## COL4A1 – Collagen type IV alpha 1 chain, Macaca mulatta

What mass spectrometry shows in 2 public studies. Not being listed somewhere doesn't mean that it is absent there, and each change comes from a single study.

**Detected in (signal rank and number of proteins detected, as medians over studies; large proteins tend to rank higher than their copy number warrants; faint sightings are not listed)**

seminal plasma  rank 830 of 1600 (1 study)

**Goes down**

gestation day 110 vs day 85 — albumin-depleted amniotic fluid from pregnant rhesus macaques — 2.4× (n=7)
gestation day 135 vs day 85 — albumin-depleted amniotic fluid from pregnant rhesus macaques — 1.6× (n=7)